## Proteome response of latently HIV-1-infected human U1 cells to DON combined with prostratin (rows 1–229 of 917)

U1 cells are a U937-derived promonocytic clone carrying latent HIV-1 provirus. DON (6-diazo-5-oxo-L-norleucine) is a glutamine analogue that blocks glutaminolysis, and prostratin is a protein kinase C-activating phorbol ester used to reverse HIV latency. Cells received 12.5 µM DON for 48 h with 6 µM prostratin added for the last 24 h, and were compared with untreated U1 cells.

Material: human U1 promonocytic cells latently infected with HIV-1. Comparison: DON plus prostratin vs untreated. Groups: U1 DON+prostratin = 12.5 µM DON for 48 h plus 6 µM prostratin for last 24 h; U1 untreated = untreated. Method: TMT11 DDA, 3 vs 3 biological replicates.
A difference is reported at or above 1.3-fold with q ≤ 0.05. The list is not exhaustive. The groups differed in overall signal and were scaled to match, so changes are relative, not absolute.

Of 6455 proteins compared, 452 were higher and 465 lower in “U1 DON+prostratin” than in “U1 untreated”.

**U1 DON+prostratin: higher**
EF-hand domain-containing protein D1 (EFHD1): 5.1x, 3/3 agree; Cyclic AMP-dependent transcription factor ATF-3 (ATF3): 5.1x, 3/3 agree; Plasma membrane calcium-transporting ATPase 2 (ATP2B2): 4.6x, 3/3 agree; Meiosis-specific coiled-coil domain-containing protein MEIOC (MEIOC): 4.4x, 3/3 agree; Creatine kinase U-type, mitochondrial (CKMT1A): 4.4x, 2/2 agree; InaD-like protein (PATJ): 3.8x, 2/2 agree; Perilipin-2 (PLIN2): 3.7x, 3/3 agree; Arachidonate 5-lipoxygenase-activating protein (ALOX5AP): 3.3x, 3/3 agree; Rho GTPase-activating protein 39 (ARHGAP39): 3.2x, 2/2 agree; S phase cyclin A-associated protein in the endoplasmic reticulum (SCAPER): 3.2x, 3/3 agree; Syntaxin-19 (STX19): 3.2x, 2/2 agree; Adenine DNA glycosylase (MUTYH): 3.2x, 3/3 agree; C-type lectin domain family 2 member A (CLEC2A): 3x, 3/3 agree; Cyclin-dependent kinase 4 inhibitor B (CDKN2B): 3x, 3/3 agree; Free fatty acid receptor 2 (FFAR2): 2.9x, 3/3 agree.
Protein Nef (nef) from Human immunodeficiency virus type 1 group M subtype B: 2.8x, 2/2 agree; NK-tumor recognition protein (NKTR): 2.8x, 3/3 agree; Kinesin-like protein KIF9 (KIF9): 2.8x, 2/2 agree; Acetyl-CoA carboxylase 2 (ACACB): 2.8x, 2/2 agree; Retinol dehydrogenase 10 (RDH10): 2.7x, 3/3 agree; Transcription factor Jun (JUN): 2.7x, 3/3 agree; Mitogen-activated protein kinase 7 (MAPK7): 2.6x, 3/3 agree; Urokinase plasminogen activator surface receptor (PLAUR): 2.5x, 3/3 agree; Low affinity immunoglobulin epsilon Fc receptor (FCER2): 2.5x, 2/2 agree; Derlin-1 (DERL1): 2.5x, 2/2 agree; NGFI-A-binding protein 2 (NAB2): 2.5x, 3/3 agree; Histone H3-7 (H3-7): 2.4x, 3/3 agree; Uridine phosphorylase 1 (UPP1): 2.4x, 3/3 agree; Cytoskeleton-associated protein 2 (CKAP2): 2.3x, 3/3 agree; RNA polymerase I-specific transcription initiation factor RRN3 (RRN3): 2.3x, 3/3 agree.
Testis-specific Y-encoded-like protein 2 (TSPYL2): 2.3x, 2/2 agree; Heme oxygenase 1 (HMOX1): 2.3x, 3/3 agree; CD82 antigen (CD82): 2.2x, 3/3 agree; TNF receptor-associated factor 1 (TRAF1): 2.2x, 3/3 agree; Kinesin-like protein KIF27 (KIF27): 2.2x, 3/3 agree; Tyrosine-protein kinase Fgr (FGR): 2.2x, 2/2 agree; Phosphatidylinositol 3,4,5-trisphosphate-dependent Rac exchanger 1 protein (PREX1): 2.2x, 3/3 agree; Epoxide hydrolase 1 (EPHX1): 2.1x, 3/3 agree; Putative neutrophil cytosol factor 1C (NCF1C): 2.1x, 3/3 agree; Calmegin (CLGN): 2.1x, 3/3 agree; Intercellular adhesion molecule 1 (ICAM1): 2.1x, 3/3 agree; Gamma-interferon-inducible protein 16 (IFI16): 2.1x, 3/3 agree; Zinc finger protein 384 (ZNF384): 2.1x, 3/3 agree; Phospholipase ABHD3 (ABHD3): 2x, 3/3 agree; Sialic acid-binding Ig-like lectin 9 (SIGLEC9): 2x, 2/2 agree.
Serpin B6 (SERPINB6): 2x, 3/3 agree; Interleukin-1 receptor antagonist protein (IL1RN): 2x, 2/2 agree; Cyclin-D1-binding protein 1 (CCNDBP1): 2x, 2/2 agree; Zinc finger MYM-type protein 1 (ZMYM1): 2x, 2/2 agree; Tryptase alpha/beta-1 (TPSAB1): 2x, 3/3 agree; Envelope glycoprotein gp160 (env) from Human immunodeficiency virus type 1 group M subtype B: 2x, 3/3 agree; Neuron navigator 1 (NAV1): 2x, 2/2 agree; Peroxisomal ATPase PEX6 (PEX6): 2x, 3/3 agree; Transcription factor MafF (MAFF): 1.9x, 3/3 agree; Major vault protein (MVP): 1.9x, 3/3 agree; Rho-related GTP-binding protein RhoC (RHOC): 1.9x, 3/3 agree; Protein transport protein Sec61 subunit beta (SEC61B): 1.9x, 3/3 agree; Sequestosome-1 (SQSTM1): 1.9x, 3/3 agree; NHS-like protein 1 (NHSL1): 1.9x, 3/3 agree; DNA-directed RNA polymerase III subunit RPC7-like (POLR3GL): 1.9x, 3/3 agree.
TYRO protein tyrosine kinase-binding protein (TYROBP): 1.9x, 3/3 agree; Shootin-1 (SHTN1): 1.9x, 2/2 agree; Reactive oxygen species modulator 1 (ROMO1): 1.9x, 2/2 agree; Sestrin-2 (SESN2): 1.9x, 2/2 agree; Coordinator of PRMT5 and differentiation stimulator (COPRS): 1.9x, 3/3 agree; B-cell receptor-associated protein 29 (BCAP29): 1.9x, 3/3 agree; Butyrophilin subfamily 2 member A1 (BTN2A1): 1.9x, 3/3 agree; Palmitoyltransferase ZDHHC17 (ZDHHC17): 1.9x, 3/3 agree; Leucine-rich repeat-containing protein 58 (LRRC58): 1.9x, 3/3 agree; 2-Hydroxyacid oxidase 1 (HAO1): 1.8x, 3/3 agree; Ensconsin (MAP7): 1.8x, 2/2 agree; Xin actin-binding repeat-containing protein 1 (XIRP1): 1.8x, 3/3 agree; Lethal(3)malignant brain tumor-like protein 2 (L3MBTL2): 1.8x, 2/2 agree; SH3 and PX domain-containing protein 2A (SH3PXD2A): 1.8x, 3/3 agree; Histone H4 (H4C1): 1.8x, 3/3 agree.
Fos-related antigen 2 (FOSL2): 1.8x, 3/3 agree; Pyruvate kinase PKLR (PKLR): 1.8x, 3/3 agree; Regulator of G-protein signaling 22 (RGS22): 1.8x, 2/2 agree; Copine-4 (CPNE4): 1.8x, 3/3 agree; Integrin alpha-X (ITGAX): 1.8x, 2/2 agree; Cytoskeleton-associated protein 2-like (CKAP2L): 1.8x, 3/3 agree; L-lactate dehydrogenase C chain (LDHC): 1.8x, 2/2 agree; PHD finger protein 1 (PHF1): 1.8x, 3/3 agree; Ras-related protein Rab-13 (RAB13): 1.8x, 3/3 agree; Shugoshin 1 (SGO1): 1.8x, 2/2 agree; Protein DOP1A (DOP1A): 1.8x, 3/3 agree; Neutrophil cytosol factor 1 (NCF1): 1.8x, 2/2 agree; Histidine protein methyltransferase 1 homolog (METTL18): 1.8x, 3/3 agree; Kynureninase (KYNU): 1.7x, 3/3 agree; Vimentin (VIM): 1.7x, 3/3 agree.
Equilibrative nucleoside transporter 3 (SLC29A3): 1.7x, 2/2 agree; 3-beta-hydroxysteroid-Delta(8),Delta(7)-isomerase (EBP): 1.7x, 3/3 agree; Chemokine-like factor (CKLF): 1.7x, 2/2 agree; High affinity immunoglobulin epsilon receptor subunit gamma (FCER1G): 1.7x, 3/3 agree; Neutrophil cytosol factor 2 (NCF2): 1.7x, 3/3 agree; Ras-related protein Rab-33B (RAB33B): 1.7x, 3/3 agree; EH domain-containing protein 2 (EHD2): 1.7x, 3/3 agree; V-type immunoglobulin domain-containing suppressor of T-cell activation (VSIR): 1.7x, 3/3 agree; ETS translocation variant 3 (ETV3): 1.7x, 3/3 agree; Kinesin-like protein KIFC1 (KIFC1): 1.7x, 3/3 agree; Coiled-coil domain-containing protein 144A (CCDC144A): 1.7x, 2/2 agree; Transcription factor E2F8 (E2F8): 1.7x, 3/3 agree; Nuclear envelope integral membrane protein 1 (NEMP1): 1.7x, 3/3 agree; Dehydrogenase/reductase SDR family member 6 (BDH2): 1.7x, 3/3 agree; RAS guanyl-releasing protein 4 (RASGRP4): 1.6x, 2/2 agree.
FSD1-like protein (FSD1L): 1.6x, 3/3 agree; Ribonucleoside-diphosphate reductase subunit M2 (RRM2): 1.6x, 3/3 agree; Myeloid-associated differentiation marker (MYADM): 1.6x, 3/3 agree; Nucleobindin-1 (NUCB1): 1.6x, 3/3 agree; Solute carrier family 12 member 6 (SLC12A6): 1.6x, 3/3 agree; UPF0729 protein C18orf32 (C18orf32): 1.6x, 2/2 agree; Leukocyte elastase inhibitor (SERPINB1): 1.6x, 3/3 agree; Probable E3 ubiquitin-protein ligase HECTD4 (HECTD4): 1.6x, 3/3 agree; DNA topoisomerase 2-alpha (TOP2A): 1.6x, 3/3 agree.

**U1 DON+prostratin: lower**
Cystatin-C (CST3): 3.3x, 3/3 agree; DNA repair protein RAD51 homolog 2 (RAD51B): 3x, 3/3 agree; Myeloblastin (PRTN3): 2.9x, 3/3 agree; Protein LLP homolog (LLPH): 2.8x, 3/3 agree; CUE domain-containing protein 2 (CUEDC2): 2.7x, 3/3 agree; ORC ubiquitin ligase 1 (OBI1): 2.7x, 3/3 agree; Glutamine synthetase (GLUL): 2.7x, 3/3 agree; Histone-lysine N-methyltransferase 2A (KMT2A): 2.7x, 3/3 agree; Small EDRK-rich factor 2 (SERF2): 2.7x, 3/3 agree; SRA stem-loop-interacting RNA-binding protein, mitochondrial (SLIRP): 2.6x, 3/3 agree; Stearoyl-CoA desaturase (SCD): 2.6x, 3/3 agree; Programmed cell death protein 4 (PDCD4): 2.6x, 3/3 agree; Small ribosomal subunit protein uS14 (RPS29): 2.5x, 3/3 agree; Prothymosin alpha (PTMA): 2.5x, 3/3 agree; Endothelial protein C receptor (PROCR): 2.5x, 3/3 agree; Ribosome biogenesis protein SLX9 homolog (SLX9): 2.4x, 3/3 agree.
Coiled-coil domain-containing protein 137 (CCDC137): 2.4x, 3/3 agree; Acyl-CoA 6-desaturase (FADS2): 2.4x, 3/3 agree; Leucine-rich PPR motif-containing protein, mitochondrial (LRPPRC): 2.4x, 3/3 agree; Eukaryotic translation initiation factor 4H (EIF4H): 2.3x, 3/3 agree; GTP-binding protein 10 (GTPBP10): 2.3x, 3/3 agree; Zinc finger CCCH domain-containing protein 11B (ZC3H11B): 2.3x, 2/2 agree; Bone marrow stromal antigen 2 (BST2): 2.3x, 3/3 agree; Nucleolar protein 16 (NOP16): 2.2x, 3/3 agree; U3 small nucleolar RNA-associated protein NOL7 (NOL7): 2.2x, 3/3 agree; Guanine nucleotide-binding protein-like 3 (GNL3): 2.2x, 3/3 agree; Protein LTV1 homolog (LTV1): 2.2x, 3/3 agree; Influenza virus NS1A-binding protein (IVNS1ABP): 2.2x, 3/3 agree; Alpha-2-macroglobulin receptor-associated protein (LRPAP1): 2.2x, 3/3 agree; WD repeat-containing protein 46 (WDR46): 2.1x, 3/3 agree; U3 small nucleolar ribonucleoprotein protein MPP10 (MPHOSPH10): 2.1x, 3/3 agree; Leydig cell tumor 10 kDa protein homolog (C19orf53): 2.1x, 3/3 agree.
C-type mannose receptor 2 (MRC2): 2.1x, 3/3 agree; Mitochondrial assembly of ribosomal large subunit protein 1 (MALSU1): 2.1x, 3/3 agree; Beta-2-microglobulin (B2M): 2.1x, 3/3 agree; Ribosomal L1 domain-containing protein 1 (RSL1D1): 2.1x, 3/3 agree; Probable U3 small nucleolar RNA-associated protein 11 (UTP11): 2x, 3/3 agree; Mitotic-spindle organizing protein 2B (MZT2B): 2x, 3/3 agree; Mitochondrial import inner membrane translocase subunit Tim8 B (TIMM8B): 2x, 3/3 agree; Zinc finger protein 706 (ZNF706): 2x, 3/3 agree; Dystroglycan 1 (DAG1): 2x, 3/3 agree; Surfeit locus protein 6 (SURF6): 2x, 3/3 agree; Metal cation symporter ZIP14 (SLC39A14): 2x, 3/3 agree; Transcription termination factor 3, mitochondrial (MTERF3): 2x, 3/3 agree; Large ribosomal subunit protein eL37 (RPL37): 1.9x, 3/3 agree; Ribosome biogenesis protein NSA2 homolog (NSA2): 1.9x, 3/3 agree; Ribosome biogenesis protein BMS1 homolog (BMS1): 1.9x, 3/3 agree; Importin subunit alpha-1 (KPNA2): 1.9x, 3/3 agree.
Small ribosomal subunit protein eS19 (RPS19): 1.9x, 3/3 agree; Protein Churchill (CHURC1): 1.9x, 3/3 agree; CD151 antigen (CD151): 1.9x, 3/3 agree; Laminin subunit gamma-1 (LAMC1): 1.9x, 2/2 agree; Spartin (SPART): 1.9x, 3/3 agree; Transcription factor E2-alpha (TCF3): 1.9x, 2/2 agree; U3 small nucleolar RNA-associated protein 6 homolog (UTP6): 1.9x, 3/3 agree; Cathepsin G (CTSG): 1.9x, 3/3 agree; Ribonucleoside-diphosphate reductase large subunit (RRM1): 1.9x, 3/3 agree; Probable ATP-dependent RNA helicase DDX56 (DDX56): 1.9x, 3/3 agree; U3 small nucleolar RNA-associated protein 14 homolog A (UTP14A): 1.9x, 3/3 agree; NADH dehydrogenase [ubiquinone] 1 alpha subcomplex subunit 8 (NDUFA8): 1.9x, 3/3 agree; Protein FAM136A (FAM136A): 1.9x, 3/3 agree; Microtubule nucleation factor SSNA1 (SSNA1): 1.9x, 3/3 agree; Refilin-B (RFLNB): 1.8x, 3/3 agree; Nucleolar protein 14 (NOP14): 1.8x, 3/3 agree.
Large ribosomal subunit protein bL9m (MRPL9): 1.8x, 3/3 agree; RNA-binding protein 28 (RBM28): 1.8x, 3/3 agree; Periodic tryptophan protein 1 homolog (PWP1): 1.8x, 3/3 agree; Large ribosomal subunit protein eL15 (RPL15): 1.8x, 3/3 agree; Interferon regulatory factor 2-binding protein 2 (IRF2BP2): 1.8x, 3/3 agree; U3 small nucleolar RNA-associated protein 18 homolog (UTP18): 1.8x, 3/3 agree; Ubiquitin-like protein 5 (UBL5): 1.8x, 3/3 agree; Tyrosine-protein phosphatase non-receptor type substrate 1 (SIRPA): 1.8x, 3/3 agree; RNA-binding E3 ubiquitin-protein ligase MEX3C (MEX3C): 1.8x, 2/2 agree; Probable ATP-dependent RNA helicase DDX27 (DDX27): 1.8x, 3/3 agree; Tumor necrosis factor ligand superfamily member 13B (TNFSF13B): 1.8x, 3/3 agree; Uridine-cytidine kinase 2 (UCK2): 1.8x, 3/3 agree; Nucleolar GTP-binding protein 2 (GNL2): 1.8x, 3/3 agree; Transcription factor AP-4 (TFAP4): 1.8x, 3/3 agree; Pyrroline-5-carboxylate reductase 2 (PYCR2): 1.8x, 3/3 agree; DDB1- and CUL4-associated factor 13 (DCAF13): 1.8x, 3/3 agree.
Nucleolar protein 6 (NOL6): 1.8x, 3/3 agree; RNA exonuclease 4 (REXO4): 1.7x, 3/3 agree; Thymosin beta-4 (TMSB4X): 1.7x, 3/3 agree; Bystin (BYSL): 1.7x, 3/3 agree; Triosephosphate isomerase (TPI1): 1.7x, 3/3 agree; H/ACA ribonucleoprotein complex non-core subunit NAF1 (NAF1): 1.7x, 3/3 agree; FAST kinase domain-containing protein 4 (TBRG4): 1.7x, 3/3 agree; Equilibrative nucleoside transporter 1 (SLC29A1): 1.7x, 3/3 agree; RNA-binding protein 3 (RBM3): 1.7x, 3/3 agree; Acidic leucine-rich nuclear phosphoprotein 32 family member B (ANP32B): 1.7x, 3/3 agree; Small ribosomal subunit protein eS21 (RPS21): 1.7x, 3/3 agree; E3 SUMO-protein ligase ZNF451 (ZNF451): 1.7x, 3/3 agree; Nucleotide exchange factor SIL1 (SIL1): 1.7x, 3/3 agree; C-type lectin domain family 11 member A (CLEC11A): 1.7x, 2/2 agree; E3 ubiquitin-protein ligase RNF146 (RNF146): 1.7x, 3/3 agree; Probable rRNA-processing protein EBP2 (EBNA1BP2): 1.7x, 3/3 agree.
Cystatin-F (CST7): 1.7x, 3/3 agree; Cytochrome c oxidase assembly factor 6 homolog (COA6): 1.7x, 3/3 agree; Ubiquitin-fold modifier 1 (UFM1): 1.7x, 3/3 agree; Cathepsin Z (CTSZ): 1.7x, 3/3 agree; Eukaryotic elongation factor 2 kinase (EEF2K): 1.7x, 3/3 agree; Large ribosomal subunit protein uL11m (MRPL11): 1.7x, 3/3 agree; Ornithine aminotransferase, mitochondrial (OAT): 1.7x, 3/3 agree; 28 kDa heat- and acid-stable phosphoprotein (PDAP1): 1.7x, 3/3 agree; RNA 3'-terminal phosphate cyclase-like protein (RCL1): 1.7x, 3/3 agree; LIX1-like protein (LIX1L): 1.7x, 2/2 agree; AN1-type zinc finger protein 5 (ZFAND5): 1.7x, 3/3 agree; Neutral amino acid transporter B(0) (SLC1A5): 1.7x, 3/3 agree; Mitochondrial import inner membrane translocase subunit Tim17-A (TIMM17A): 1.7x, 3/3 agree; Probable ATP-dependent RNA helicase DDX28 (DDX28): 1.7x, 3/3 agree; Regulator of nonsense transcripts 3A (UPF3A): 1.7x, 2/2 agree; Polyadenylate-binding protein-interacting protein 2 (PAIP2): 1.7x, 3/3 agree.
Ubiquitin-like FUBI-ribosomal protein eS30 fusion protein (FAU): 1.7x, 3/3 agree; Small ribosomal subunit protein uS13 (RPS18): 1.7x, 3/3 agree; Coiled-coil-helix-coiled-coil-helix domain-containing protein 5 (CHCHD5): 1.7x, 3/3 agree.

The list combines a loss of ribosome biogenesis factors (NOL7, GNL3, LTV1, SLX9), glutamine synthetase, SCD and FADS2 with a rise in the immediate-early transcription factors ATF3, JUN and FOSL2. HIV-1 Nef increases, showing reactivation of the provirus.